# NCU11186 – NUDIX family hydrolase, Neurospora crassa

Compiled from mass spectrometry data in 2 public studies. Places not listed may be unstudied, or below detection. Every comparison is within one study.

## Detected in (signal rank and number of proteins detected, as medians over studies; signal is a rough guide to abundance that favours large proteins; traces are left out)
conidia — no. 2000 of 3600 (1 study)
mycelium — no. 2300 of 3600 (1 study)
cultured cells — no. 2500 of 3600 (1 study)